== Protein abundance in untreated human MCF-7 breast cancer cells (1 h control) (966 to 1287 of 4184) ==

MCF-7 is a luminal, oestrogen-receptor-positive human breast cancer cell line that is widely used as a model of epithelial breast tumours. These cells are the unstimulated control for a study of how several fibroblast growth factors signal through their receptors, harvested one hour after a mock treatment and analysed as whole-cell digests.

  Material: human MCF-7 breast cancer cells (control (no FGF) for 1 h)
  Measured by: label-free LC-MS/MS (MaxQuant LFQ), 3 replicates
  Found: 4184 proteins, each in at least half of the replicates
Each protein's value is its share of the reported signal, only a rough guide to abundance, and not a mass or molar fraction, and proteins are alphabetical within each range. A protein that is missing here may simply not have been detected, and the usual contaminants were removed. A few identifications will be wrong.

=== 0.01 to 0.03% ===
  ABHD11 sn-1-specific diacylglycerol lipase ABHD11 [Q8NFV4]
  ABHD14B Putative protein-lysine deacylase ABHD14B [Q96IU4]
  ACO1 Cytoplasmic aconitate hydratase [P21399]
  ACOT13 Acyl-coenzyme A thioesterase 13 [Q9NPJ3]
  ADISSP Adipose-secreted signaling protein [Q9GZN8]
  AFG3L2 Mitochondrial inner membrane m-AAA protease component AFG3L2 [Q9Y4W6]
  ALDH18A1 Delta-1-pyrroline-5-carboxylate synthase [P54886]
  ALDH1B1 Aldehyde dehydrogenase X, mitochondrial [P30837]
  ALDH4A1 Delta-1-pyrroline-5-carboxylate dehydrogenase, mitochondrial [P30038]
  ALDH6A1 Methylmalonate-semialdehyde/malonate-semialdehyde dehydrogenase [acylating], mitochondrial [Q02252]
  ANXA11 Annexin A11 [P50995]
  AP1M2 AP-1 complex subunit mu-2 [Q9Y6Q5]
  AP1S1 AP-1 complex subunit sigma-1A [P61966]
  AP2A1 AP-2 complex subunit alpha-1 [O95782]
  ARFIP1 Arfaptin-1 [P53367]
  ARHGAP1 Rho GTPase-activating protein 1 [Q07960]
  ARL1 ADP-ribosylation factor-like protein 1 [P40616]
  ARL8A ADP-ribosylation factor-like protein 8A [Q96BM9]
  ARPC2 Actin-related protein 2/3 complex subunit 2 [O15144]
  ATXN2L Ataxin-2-like protein [Q8WWM7]
  BID BH3-interacting domain death agonist [P55957]
  BSG Basigin [P35613]
  BUB3 Mitotic checkpoint protein BUB3 [O43684]
  CAB39 Calcium-binding protein 39 [Q9Y376]
  CAPN1 Calpain-1 catalytic subunit [P07384]
  CBS Cystathionine beta-synthase [P35520]
  CCAR2 Cell cycle and apoptosis regulator protein 2 [Q8N163]
  CDC5L Cell division cycle 5-like protein [Q99459]
  CELF1 CUGBP Elav-like family member 1 [Q92879]
  CERS2 Ceramide synthase 2 [Q96G23]
  CHCHD2/CHCHD2P9 Coiled-coil-helix-coiled-coil-helix domain-containing protein 2 [Q9Y6H1]
  CHCHD3 MICOS complex subunit MIC19 [Q9NX63]
  CHCHD4 Mitochondrial intermembrane space import and assembly protein 40 [Q8N4Q1]
  CHMP4B Charged multivesicular body protein 4b [Q9H444]
  CHTOP Chromatin target of PRMT1 protein [Q9Y3Y2]
  CISD1 CDGSH iron-sulfur domain-containing protein 1 [Q9NZ45]
  CKAP4 Cytoskeleton-associated protein 4 [Q07065]
  CKS1B Cyclin-dependent kinases regulatory subunit 1 [P61024]
  CLGN Calmegin [O14967]
  CLINT1 Clathrin interactor 1 [Q14677]
  CMC1 COX assembly mitochondrial protein homolog [Q7Z7K0]
  CMPK1 UMP-CMP kinase [P30085]
  COA3 Cytochrome c oxidase assembly factor 3 homolog, mitochondrial [Q9Y2R0]
  COPE Coatomer subunit epsilon [O14579]
  COPG1 Coatomer subunit gamma-1 [Q9Y678]
  COPG2 Coatomer subunit gamma-2 [Q9UBF2]
  CSNK2A1/CSNK2A3 Casein kinase II subunit alpha [P68400]
  CTBP1 C-terminal-binding protein 1 [Q13363]
  CTNND1 Catenin delta-1 [O60716]
  CUTA Protein CutA [O60888]
  DAD1 Dolichyl-diphosphooligosaccharide--protein glycosyltransferase subunit DAD1 [P61803]
  DARS2 Aspartate--tRNA ligase, mitochondrial [Q6PI48]
  DCTN2 Dynactin subunit 2 [Q13561]
  DCUN1D1 DCN1-like protein 1 [Q96GG9]
  DDX19A ATP-dependent RNA helicase DDX19A [Q9NUU7]
  DERL1 Derlin-1 [Q9BUN8]
  DHFR Dihydrofolate reductase [P00374]
  DHX15 ATP-dependent RNA helicase DHX15 [O43143]
  DKC1 H/ACA ribonucleoprotein complex subunit DKC1 [O60832]
  DNAJB11 DnaJ homolog subfamily B member 11 [Q9UBS4]
  DNASE2 Deoxyribonuclease-2-alpha [O00115]
  DNPEP Aspartyl aminopeptidase [Q9ULA0]
  DSP Desmoplakin [P15924]
  DTYMK Thymidylate kinase [P23919]
  DYNC1I2 Cytoplasmic dynein 1 intermediate chain 2 [Q13409]
  DYNLRB1 Dynein light chain roadblock-type 1 [Q9NP97]
  EEF1E1 Eukaryotic translation elongation factor 1 epsilon-1 [O43324]
  EFEMP1 EGF-containing fibulin-like extracellular matrix protein 1 [Q12805]
  EIF3D Eukaryotic translation initiation factor 3 subunit D [O15371]
  EIF3L Eukaryotic translation initiation factor 3 subunit L [Q9Y262]
  EIF3M Eukaryotic translation initiation factor 3 subunit M [Q7L2H7]
  EIF5 Eukaryotic translation initiation factor 5 [P55010]
  EIF5B Eukaryotic translation initiation factor 5B [O60841]
  EMSY BRCA2-interacting transcriptional repressor EMSY [Q7Z589]
  ENOPH1 Enolase-phosphatase E1 [Q9UHY7]
  ERGIC1 Endoplasmic reticulum-Golgi intermediate compartment protein 1 [Q969X5]
  ERO1A ERO1-like protein alpha [Q96HE7]
  FAM107B Protein FAM107B [Q9H098]
  FARSA Phenylalanine--tRNA ligase alpha subunit [Q9Y285]
  FECH Ferrochelatase, mitochondrial [P22830]
  FKBP9 Peptidyl-prolyl cis-trans isomerase FKBP9 [O95302]
  FUBP3 Far upstream element-binding protein 3 [Q96I24]
  G3BP2 Ras GTPase-activating protein-binding protein 2 [Q9UN86]
  GAK Cyclin-G-associated kinase [O14976]
  GAR1 H/ACA ribonucleoprotein complex subunit 1 [Q9NY12]
  GEMIN5 Gem-associated protein 5 [Q8TEQ6]
  GIPC1 PDZ domain-containing protein GIPC1 [O14908]
  GLG1 Golgi apparatus protein 1 [Q92896]
  GLRX5 Glutaredoxin-related protein 5, mitochondrial [Q86SX6]
  GPD1L Glycerol-3-phosphate dehydrogenase 1-like protein [Q8N335]
  GPD2 Glycerol-3-phosphate dehydrogenase, mitochondrial [P43304]
  GRB2 Growth factor receptor-bound protein 2 [P62993]
  GRHPR Glyoxylate reductase/hydroxypyruvate reductase [Q9UBQ7]
  GRSF1 G-rich sequence factor 1 [Q12849]
  GSS Glutathione synthetase [P48637]
  GYG1 Glycogenin-1 [P46976]
  H1-0 Histone H1.0 [P07305]
  HADHB Trifunctional enzyme subunit beta, mitochondrial [P55084]
  HCFC1 Host cell factor 1 [P51610]
  HDAC2 Histone deacetylase 2 [Q92769]
  HEBP1 Heme-binding protein 1 [Q9NRV9]
  HIBADH 3-hydroxyisobutyrate dehydrogenase, mitochondrial [P31937]
  HIKESHI Protein Hikeshi [Q53FT3]
  HINT2 Adenosine 5'-monophosphoramidase HINT2 [Q9BX68]
  HNRNPUL1 Heterogeneous nuclear ribonucleoprotein U-like protein 1 [Q9BUJ2]
  HNRNPUL2 Heterogeneous nuclear ribonucleoprotein U-like protein 2 [Q1KMD3]
  HTATSF1 17S U2 SnRNP complex component HTATSF1 [O43719]
  IDH3B Isocitrate dehydrogenase [NAD] subunit beta, mitochondrial [O43837]
  IFI30 Gamma-interferon-inducible lysosomal thiol reductase [P13284]
  INTS7 Integrator complex subunit 7 [Q9NVH2]
  IPO4 Importin-4 [Q8TEX9]
  IST1 IST1 homolog [P53990]
  KDM2A Lysine-specific demethylase 2A [Q9Y2K7]
  KIF5B Kinesin-1 heavy chain [P33176]
  KPNA6/KPNA5 Importin subunit alpha-7 [O60684]
  KRR1 KRR1 small subunit processome component homolog [Q13601]
  KTN1 Kinectin [Q86UP2]
  LAMP1 Lysosome-associated membrane glycoprotein 1 [P11279]
  LARP1 La-related protein 1 [Q6PKG0]
  LASP1 LIM and SH3 domain protein 1 [Q14847]
  LETM1 Mitochondrial proton/calcium exchanger protein [O95202]
  LONP1 Lon protease homolog, mitochondrial [P36776]
  LRBA Lipopolysaccharide-responsive and beige-like anchor protein [P50851]
  LRRFIP1 Leucine-rich repeat flightless-interacting protein 1 [Q32MZ4]
  LSM2 U6 snRNA-associated Sm-like protein LSm2 [Q9Y333]
  LSM6 U6 snRNA-associated Sm-like protein LSm6 [P62312]
  LSM7 U6 snRNA-associated Sm-like protein LSm7 [Q9UK45]
  LYPLA1 Acyl-protein thioesterase 1 [O75608]
  LYSMD2 LysM and putative peptidoglycan-binding domain-containing protein 2 [Q8IV50]
  M6PR Cation-dependent mannose-6-phosphate receptor [P20645]
  MARS1 Methionine--tRNA ligase, cytoplasmic [P56192]
  MBNL1 Muscleblind-like protein 1 [Q9NR56]
  MCCC1 Methylcrotonoyl-CoA carboxylase subunit alpha, mitochondrial [Q96RQ3]
  MCFD2 Multiple coagulation factor deficiency protein 2 [Q8NI22]
  MCTS1 Malignant T-cell-amplified sequence 1 [Q9ULC4]
  MESD LRP chaperone MESD [Q14696]
  METAP2 Methionine aminopeptidase 2 [P50579]
  MIX23 Protein MIX23 [Q4VC31]
  MKI67 Proliferation marker protein Ki-67 [P46013]
  MMGT1 ER membrane protein complex subunit 5 [Q8N4V1]
  MRPL45 Large ribosomal subunit protein mL45 [Q9BRJ2]
  MSH2 DNA mismatch repair protein Msh2 [P43246]
  MSH6 DNA mismatch repair protein Msh6 [P52701]
  MSTO1 Protein misato homolog 1 [Q9BUK6]
  MTCH2 Mitochondrial carrier homolog 2 [Q9Y6C9]
  MUC1 Mucin-1 [P15941]
  MVD Diphosphomevalonate decarboxylase [P53602]
  MYDGF Myeloid-derived growth factor [Q969H8]
  MYG1 MYG1 exonuclease [Q9HB07]
  MYH14 Myosin-14 [Q7Z406]
  NAA15 N-alpha-acetyltransferase 15, NatA auxiliary subunit [Q9BXJ9]
  NAA50 N-alpha-acetyltransferase 50 [Q9GZZ1]
  NCSTN Nicastrin [Q92542]
  NDUFA12 NADH dehydrogenase [ubiquinone] 1 alpha subcomplex subunit 12 [Q9UI09]
  NDUFA7 NADH dehydrogenase [ubiquinone] 1 alpha subcomplex subunit 7 [O95182]
  NDUFA8 NADH dehydrogenase [ubiquinone] 1 alpha subcomplex subunit 8 [P51970]
  NDUFB4 NADH dehydrogenase [ubiquinone] 1 beta subcomplex subunit 4 [O95168]
  NDUFS2 NADH dehydrogenase [ubiquinone] iron-sulfur protein 2, mitochondrial [O75306]
  NDUFS3 NADH dehydrogenase [ubiquinone] iron-sulfur protein 3, mitochondrial [O75489]
  NDUFS6 NADH dehydrogenase [ubiquinone] iron-sulfur protein 6, mitochondrial [O75380]
  NOLC1 Nucleolar and coiled-body phosphoprotein 1 [Q14978]
  NOP56 Nucleolar protein 56 [O00567]
  NSF Vesicle-fusing ATPase [P46459]
  NSFL1C NSFL1 cofactor p47 [Q9UNZ2]
  NUCB1 Nucleobindin-1 [Q02818]
  NUDCD1 NudC domain-containing protein 1 [Q96RS6]
  NUDCD2 NudC domain-containing protein 2 [Q8WVJ2]
  NUDT1 Oxidized purine nucleoside triphosphate hydrolase [P36639]
  OXSM 3-oxoacyl-[acyl-carrier-protein] synthase, mitochondrial [Q9NWU1]
  PAFAH1B1 Platelet-activating factor acetylhydrolase IB subunit beta [P43034]
  PAIP1 Polyadenylate-binding protein-interacting protein 1 [Q9H074]
  PAPSS1 Bifunctional 3'-phosphoadenosine 5'-phosphosulfate synthase 1 [O43252]
  PARD6B Partitioning defective 6 homolog beta [Q9BYG5]
  PCYT1A Choline-phosphate cytidylyltransferase A [P49585]
  PDCD10 Programmed cell death protein 10 [Q9BUL8]
  PDCD4 Programmed cell death protein 4 [Q53EL6]
  PDXK Pyridoxal kinase [O00764]
  PFAS Phosphoribosylformylglycinamidine synthase [O15067]
  PGLS 6-phosphogluconolactonase [O95336]
  PGM2 Phosphopentomutase [Q96G03]
  PGP Glycerol-3-phosphate phosphatase [A6NDG6]
  PIR Pirin [O00625]
  PITPNB Phosphatidylinositol transfer protein beta isoform [P48739]
  PMM2 Phosphomannomutase 2 [O15305]
  PMPCA Mitochondrial-processing peptidase subunit alpha [Q10713]
  PMPCB Mitochondrial-processing peptidase subunit beta [O75439]
  PMVK Phosphomevalonate kinase [Q15126]
  POLE3 DNA polymerase epsilon subunit 3 [Q9NRF9]
  POLR1C DNA-directed RNA polymerases I and III subunit RPAC1 [O15160]
  POR NADPH--cytochrome P450 reductase [P16435]
  PPM1A Protein phosphatase 1A [P35813]
  PPM1E Protein phosphatase 1E [Q8WY54]
  PPME1 Protein phosphatase methylesterase 1 [Q9Y570]
  PPP1CB Serine/threonine-protein phosphatase PP1-beta catalytic subunit [P62140]
  PPP1R2/PPP1R2B Protein phosphatase inhibitor 2 [P41236]
  PPP5C Serine/threonine-protein phosphatase 5 [P53041]
  PPT1 Palmitoyl-protein thioesterase 1 [P50897]
  PRPF40A Pre-mRNA-processing factor 40 homolog A [O75400]
  PRXL2A Peroxiredoxin-like 2A [Q9BRX8]
  PSMD12 26S proteasome non-ATPase regulatory subunit 12 [O00232]
  PSMD14 26S proteasome non-ATPase regulatory subunit 14 [O00487]
  PSMD3 26S proteasome non-ATPase regulatory subunit 3 [O43242]
  PSMD8 26S proteasome non-ATPase regulatory subunit 8 [P48556]
  PTPA Serine/threonine-protein phosphatase 2A activator [Q15257]
  PTPN23 Tyrosine-protein phosphatase non-receptor type 23 [Q9H3S7]
  PURA Transcriptional activator protein Pur-alpha [Q00577]
  PWP1 Periodic tryptophan protein 1 homolog [Q13610]
  PYCARD Apoptosis-associated speck-like protein containing a CARD [Q9ULZ3]
  PYM1 Partner of Y14 and mago [Q9BRP8]
  RAB11FIP1 Rab11 family-interacting protein 1 [Q6WKZ4]
  RAB13 Ras-related protein Rab-13 [P51153]
  RAB18 Ras-related protein Rab-18 [Q9NP72]
  RAB21 Ras-related protein Rab-21 [Q9UL25]
  RABGGTA Geranylgeranyl transferase type-2 subunit alpha [Q92696]
  RANGAP1 Ran GTPase-activating protein 1 [P46060]
  RAP2C Ras-related protein Rap-2c [Q9Y3L5]
  RBM25 RNA-binding protein 25 [P49756]
  RBM39 RNA-binding protein 39 [Q14498]
  RFC2 Replication factor C subunit 2 [P35250]
  RINT1 RAD50-interacting protein 1 [Q6NUQ1]
  RNPS1 RNA-binding protein with serine-rich domain 1 [Q15287]
  RPA1 Replication protein A 70 kDa DNA-binding subunit [P27694]
  RPA3 Replication protein A 14 kDa subunit [P35244]
  RPL22L1 Ribosomal protein eL22-like [Q6P5R6]
  RRM1 Ribonucleoside-diphosphate reductase large subunit [P23921]
  RRM2 Ribonucleoside-diphosphate reductase subunit M2 [P31350]
  SAE1 SUMO-activating enzyme subunit 1 [Q9UBE0]
  SAFB Scaffold attachment factor B1 [Q15424]
  SAP18 Histone deacetylase complex subunit SAP18 [O00422]
  SAR1A Small COPII coat GTPase SAR1A [Q9NR31]
  SBDS Ribosome maturation protein SBDS [Q9Y3A5]
  SCAF11 Protein SCAF11 [Q99590]
  SCARB1 Scavenger receptor class B member 1 [Q8WTV0]
  SCD Stearoyl-CoA desaturase [O00767]
  SCO1 Protein SCO1 homolog, mitochondrial [O75880]
  SDHB Succinate dehydrogenase [ubiquinone] iron-sulfur subunit, mitochondrial [P21912]
  SEC16A Protein transport protein Sec16A [O15027]
  SEC22B Vesicle-trafficking protein SEC22b [O75396]
  SEC31A Protein transport protein Sec31A [O94979]
  SEC61B Protein transport protein Sec61 subunit beta [P60468]
  SEPTIN2 Septin-2 [Q15019]
  SEPTIN7 Septin-7 [Q16181]
  SEPTIN9 Septin-9 [Q9UHD8]
  SERF2 Small EDRK-rich factor 2 [P84101]
  SF3A1 Splicing factor 3A subunit 1 [Q15459]
  SF3A3 Splicing factor 3A subunit 3 [Q12874]
  SF3B1 Splicing factor 3B subunit 1 [O75533]
  SF3B6 Splicing factor 3B subunit 6 [Q9Y3B4]
  SGTA Small glutamine-rich tetratricopeptide repeat-containing protein alpha [O43765]
  SLC25A1 Tricarboxylate transport protein, mitochondrial [P53007]
  SLC25A13 Electrogenic aspartate/glutamate antiporter SLC25A13, mitochondrial [Q9UJS0]
  SLC2A1 Solute carrier family 2, facilitated glucose transporter member 1 [P11166]
  SLC44A2 Choline transporter-like protein 2 [Q8IWA5]
  SMAP Small acidic protein [O00193]
  SMC1A Structural maintenance of chromosomes protein 1A [Q14683]
  SNRNP200 U5 small nuclear ribonucleoprotein 200 kDa helicase [O75643]
  SNRPA1 U2 small nuclear ribonucleoprotein A' [P09661]
  SNRPB2 U2 small nuclear ribonucleoprotein B'' [P08579]
  SNX1 Sorting nexin-1 [Q13596]
  SNX5 Sorting nexin-5 [Q9Y5X3]
  SOD2 Superoxide dismutase [Mn], mitochondrial [P04179]
  SPCS3 Signal peptidase complex subunit 3 [P61009]
  SPPL2A Signal peptide peptidase-like 2A [Q8TCT8]
  SPTBN1 Spectrin beta chain, non-erythrocytic 1 [Q01082]
  SRP72 Signal recognition particle subunit SRP72 [O76094]
  SRRT Serrate RNA effector molecule homolog [Q9BXP5]
  SRSF5 Serine/arginine-rich splicing factor 5 [Q13243]
  SSR4 Translocon-associated protein subunit delta [P51571]
  STRBP Spermatid perinuclear RNA-binding protein [Q96SI9]
  STUB1 E3 ubiquitin-protein ligase CHIP [Q9UNE7]
  SUCLG1 Succinate--CoA ligase [ADP/GDP-forming] subunit alpha, mitochondrial [P53597]
  SUCLG2 Succinate--CoA ligase [GDP-forming] subunit beta, mitochondrial [Q96I99]
  TACO1 Translational activator of cytochrome c oxidase 1 [Q9BSH4]
  TACSTD2 Tumor-associated calcium signal transducer 2 [P09758]
  TARS1 Threonine--tRNA ligase 1, cytoplasmic [P26639]
  TATDN1 Deoxyribonuclease TATDN1 [Q6P1N9]
  TAX1BP3 Tax1-binding protein 3 [O14907]
  TBC1D4 TBC1 domain family member 4 [O60343]
  TCEA1 Transcription elongation factor A protein 1 [P23193]
  TCOF1 Treacle protein [Q13428]
  THOC3 THO complex subunit 3 [Q96J01]
  THRAP3 Thyroid hormone receptor-associated protein 3 [Q9Y2W1]
  THUMPD1 THUMP domain-containing protein 1 [Q9NXG2]
  TIAL1 Nucleolysin TIAR [Q01085]
  TIMM10 Mitochondrial import inner membrane translocase subunit Tim10 [P62072]
  TMA7 Translation machinery-associated protein 7 [Q9Y2S6]
  TMED1 Transmembrane emp24 domain-containing protein 1 [Q13445]
  TNPO2 Transportin-2 [O14787]
  TOMM20 Mitochondrial import receptor subunit TOM20 homolog [Q15388]
  TOMM22 Mitochondrial import receptor subunit TOM22 homolog [Q9NS69]
  TOMM6 Mitochondrial import receptor subunit TOM6 homolog [Q96B49]
  TOMM70 Mitochondrial import receptor subunit TOM70 [O94826]
  TOR1AIP1 Torsin-1A-interacting protein 1 [Q5JTV8]
  TPD52L2 Tumor protein D54 [O43399]
  TRAF2 TNF receptor-associated factor 2 [Q12933]
  TRIM25 E3 ubiquitin/ISG15 ligase TRIM25 [Q14258]
  TRIM33 E3 ubiquitin-protein ligase TRIM33 [Q9UPN9]
  TRIR Telomerase RNA component interacting RNase [Q9BQ61]
  TSC22D1 TSC22 domain family protein 1 [Q15714]
  TSN Translin [Q15631]
  TSTD1 Thiosulfate:glutathione sulfurtransferase [Q8NFU3]
  TTC1 Tetratricopeptide repeat protein 1 [Q99614]
  TUBB6 Tubulin beta-6 chain [Q9BUF5]
  TWF1 Twinfilin-1 [Q12792]
  UBFD1 Ubiquitin domain-containing protein UBFD1 [O14562]
  UBTF Nucleolar transcription factor 1 [P17480]
  UMPS Uridine 5'-monophosphate synthase [P11172]
  UPF1 Regulator of nonsense transcripts 1 [Q92900]
  USP38 Ubiquitin carboxyl-terminal hydrolase 38 [Q8NB14]
  USP7 Ubiquitin carboxyl-terminal hydrolase 7 [Q93009]
  VAMP3 Vesicle-associated membrane protein 3 [Q15836]
  VAMP8 Vesicle-associated membrane protein 8 [Q9BV40]
  VASP Vasodilator-stimulated phosphoprotein [P50552]
  VCL Vinculin [P18206]
  VDAC3 Non-selective voltage-gated ion channel VDAC3 [Q9Y277]
  VPS26A Vacuolar protein sorting-associated protein 26A [O75436]
  VWA8 von Willebrand factor A domain-containing protein 8 [A3KMH1]
  XPC DNA repair protein complementing XP-C cells [Q01831]
  XPO5 Exportin-5 [Q9HAV4]
  XPOT Exportin-T [O43592]
  YARS1 Tyrosine--tRNA ligase, cytoplasmic [P54577]
  ZNF207 BUB3-interacting and GLEBS motif-containing protein ZNF207 [O43670]